**Trypanosoma cruzi Malic enzyme (C4B63_28g106)**

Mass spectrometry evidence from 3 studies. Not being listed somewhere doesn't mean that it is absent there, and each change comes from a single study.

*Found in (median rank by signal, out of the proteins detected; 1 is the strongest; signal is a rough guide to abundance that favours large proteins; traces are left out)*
cultured cells [rank 16 of 3200 (1 study)]
trypomastigotes [rank 97 of 2300 (1 study)]
cultured cells (Trypanosoma cruzi with Rattus norvegicus) [rank 220 of 3100 (1 study)]

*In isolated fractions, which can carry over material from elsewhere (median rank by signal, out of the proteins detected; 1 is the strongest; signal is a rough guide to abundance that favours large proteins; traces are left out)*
cultured cells, soluble fraction [rank 26 of 2000 (1 study)]

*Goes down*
amastigotes vs epimastigotes — Trypanosoma cruzi Sylvio X10 amastigotes purified from infected H9-C2 cardiomyocyte cultures vs Trypanosoma cruzi Sylvio X10 epimastigotes from axenic culture — 3.7-fold (n=4)